Title: ABHD17A, Alpha/beta hydrolase domain-containing protein 17A in Homo sapiens

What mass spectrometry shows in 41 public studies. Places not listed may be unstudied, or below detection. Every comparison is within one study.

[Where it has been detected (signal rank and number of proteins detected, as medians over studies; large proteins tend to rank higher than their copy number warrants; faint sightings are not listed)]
* blastocyst	rank 860 of 5800 (1 study)
* peripheral blood leukemia cells	rank 3300 of 5800 (1 study)
* HEK293 cells	rank 4200 of 8800 (2 studies, 2600 to 5800)
* COR-L24 cells	rank 4200 of 8500 (1 study)
* Huh7 cells	rank 4700 of 9800 (3 studies, 1500 to 6700)
* TT cells	rank 4300 of 8100 (1 study)
* BT-549 cells	rank 4300 of 7500 (1 study)
* Ewing sarcoma cells	rank 4200 of 7300 (1 study)
* CD4+ T cells	rank 4400 of 7700 (2 studies, 4000 to 4800)
* peripheral blood mononuclear cells	rank 4100 of 6300 (2 studies, 4000 to 4100)
* MelJuSo cells	rank 4400 of 6700 (1 study)
* HEK293T cells	rank 4700 of 7300 (1 study)
* MV4-11 cells	rank 4700 of 7400 (1 study)
* prefrontal cortex	rank 5600 of 8500 (1 study)
* Flp-In T-REx 293 cells	rank 5600 of 8300 (1 study)
* NCI-H660 cells	rank 6600 of 9500 (1 study)
* MDA-MB-468 cells	rank 7300 of 11000 (1 study)
* Merkel cell carcinoma xenograft tumor (Homo sapiens with Mus musculus)	rank 7400 of 11000 (1 study)
* iPSC-derived cardiomyocytes	rank 7600 of 11000 (1 study)

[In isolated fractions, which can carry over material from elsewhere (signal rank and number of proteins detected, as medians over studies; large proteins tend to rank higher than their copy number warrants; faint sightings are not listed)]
* C91/PL cells, virions (Homo sapiens with Human T-lymphotropic virus 1)	rank 220 of 2100 (1 study)
* Kelly cells, plasma membrane	rank 780 of 3400 (1 study)
* NBL-S cells, plasma membrane	rank 1400 of 4800 (1 study)

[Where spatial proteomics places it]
* Golgi apparatus, including endosome and lysosome	HCC827 cells, NCI-H322 cells
* plasma membrane	THP-1 cells

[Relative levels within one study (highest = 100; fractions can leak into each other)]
* TALL-104 cells 100, COG-LL-317 cells 91, ALL-SIL cells 90, P12-ICHIKAWA cells 81, down to 697 cells 33
* COR-L24 cells 100, TT cells 81, SU.86.86 cells 22, KYSE-270 cells 8
* fractions of MDA-MB-231 cells: small extracellular vesicles 100, large extracellular vesicles 91, blebbisomes 55, motile vesicles 32

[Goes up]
* H9 human embryonic stem cells differentiating into induced neurons by NGN2 induction | day 1 vs day 0 of neuronal differentiation | 1.3× (n=2)
* H9 human embryonic stem cells differentiating into induced neurons by NGN2 induction | day 2 vs day 0 of neuronal differentiation | 1.5× (n=2)
* H9 human embryonic stem cells differentiating into induced neurons by NGN2 induction | day 4 vs day 0 of neuronal differentiation | 1.3× (n=2)
* H9 human embryonic stem cells differentiating into induced neurons by NGN2 induction | day 6 vs day 0 of neuronal differentiation | 1.4× (n=2); this study has 3 more such comparisons
* human Ff-I01 iPSCs differentiated into hepatocyte-like cells in 2D culture | day 9 of differentiation vs day 0 iPSCs | 1.5× (n=3)
* human Ff-I01 iPSCs differentiated into hepatocyte-like cells in 2D culture | day 11 of differentiation vs day 0 iPSCs | 1.7× (n=3)
* human Ff-I01 iPSCs differentiated into hepatocyte-like cells in 2D culture | day 13 of differentiation vs day 0 iPSCs | 2.4× (n=3)
* human Ff-I01 iPSCs differentiated into hepatocyte-like cells in 2D culture | day 17 of differentiation vs day 0 iPSCs | 2.1× (n=2)
* lysosomes isolated by Lyso-IP from human K562 CRISPRi cells (total lysosomal extract) | MYLIP knockdown vs non-targeting control | 1.5× (n=3)
* lysosomes isolated by Lyso-IP from human K562 CRISPRi cells (total lysosomal extract) | ATP6V1E1 knockdown vs non-targeting control | 1.4× (n=3)
* human naive pluripotent stem cells differentiated in 2D culture toward trophectoderm | 2% DMSO vs N2B27 medium without DMSO | 2.1×

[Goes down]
* primary B cells isolated from human peripheral blood and cultured | EBV infection (2 days) vs uninfected | 1.5× (n=3)
* primary B cells isolated from human peripheral blood and cultured | EBV infection (4 days) vs uninfected | 2× (n=3)
* primary B cells isolated from human peripheral blood and cultured | EBV infection (7 days) vs uninfected | 2.1× (n=3)
* primary B cells isolated from human peripheral blood and cultured | EBV infection (14 days) vs uninfected | 2.1× (n=3)
* primary B cells isolated from human peripheral blood and cultured | EBV infection (28 days) vs uninfected | 2.2× (n=3)
* human HEK293T cells | MARCHF6 knockout vs non-targeting control | 1.5× (n=3)
* human Hep3B hepatoma cells with endogenous PNPLA3 (HiBiT-tagged) | PNPLA3-I148M vs wild-type PNPLA3 | 1.6× (n=8)
* human iPSC-derived cardiomyocytes | day 60 vs day 5 of maturation, cTnC D65A mutant | quantified only in D65A day 5 (n=3)

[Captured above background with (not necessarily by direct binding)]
* acyl-biotin exchange pull-downs from human HEK293T cells | with hydroxylamine vs without hydroxylamine | quantified only in with hydroxylamine (n=2)
* click chemistry streptavidin pull-downs (hydroxylamine eluted) from human HEK293T cells | alk-16 labelling vs DMSO, both hydroxylamine eluted | quantified only in alk-16 (n=3)
* anti-FLAG pull-downs from human Huh7 cells expressing FLAG-tagged dengue virus envelope protein | wild-type envelope pull-down vs control pull-down | quantified only in Huh7 WT E (n=3)

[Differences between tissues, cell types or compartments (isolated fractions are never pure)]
* Homo sapiens CD4+ T cells | membrane/organelle fraction vs cytosol, resting cells | 2.8× higher (n=3)
* cortical brain tissue of healthy adult humans | isolated cerebral vessels vs bulk cortical tissue | 2.1× higher (n=4)
* extracellular vesicles from human MDA-MB-231 breast cancer cells | MoVes vs small EVs | 3.1× lower (n=3)

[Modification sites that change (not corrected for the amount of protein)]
* K92 ubiquitylation (GlyGly on lysine) (Q96GS6): left atrial appendage tissue of patients undergoing cardiac valve surgery | atrial fibrillation vs sinus rhythm | 3.9× higher (n=3)